== mrps8, Small ribosomal subunit protein uS8m in Neurospora crassa ==

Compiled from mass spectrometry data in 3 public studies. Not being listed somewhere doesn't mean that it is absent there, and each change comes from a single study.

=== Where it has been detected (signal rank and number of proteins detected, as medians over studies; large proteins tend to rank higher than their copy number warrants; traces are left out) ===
  cultured cells | rank 1200 of 3200 (2 studies, 860 to 1600)
  conidia | rank 1700 of 3600 (1 study)
  mycelium | rank 1800 of 3600 (1 study)